Title: Protein MBD-R2 (MBD-R2), Drosophila melanogaster [Q9VGA4]

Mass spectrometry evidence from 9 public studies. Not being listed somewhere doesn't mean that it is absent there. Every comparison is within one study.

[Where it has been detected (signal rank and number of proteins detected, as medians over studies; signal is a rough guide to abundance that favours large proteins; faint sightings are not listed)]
• S2R+ cells [rank 1800 of 4200 (1 study)]
• prepupa [rank 2700 of 6900 (1 study)]
• larva [rank 2900 of 5000 (1 study)]
• head [rank 3200 of 5800 (2 studies, 2900 to 3500)]

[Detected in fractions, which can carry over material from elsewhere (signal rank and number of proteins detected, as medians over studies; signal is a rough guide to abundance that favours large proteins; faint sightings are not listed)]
• Kc167 cells, nucleus [rank 230 of 3600 (1 study)]
• embryo, nuclear matrix [rank 310 of 1300 (1 study)]

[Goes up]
• fat body of third instar Drosophila melanogaster larvae | POLγ exonuclease-deficient mtDNA mutator vs tamas wild-type control | 2.1x (n=4)

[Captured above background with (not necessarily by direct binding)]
• nucleic acid affinity pull-downs from lysates of Drosophila melanogaster S2 cells | double-stranded ISD vs single-stranded ISD DNA | 12x (n=3)
• nuclear extracts of Drosophila S2 cells | hangover-FLAG anti-FLAG IP vs untagged control anti-FLAG IP | 150x (n=3)
• nuclear extracts of Drosophila S2 cells | hangover-GFP anti-GFP IP vs untagged control anti-GFP IP | 220x (n=3)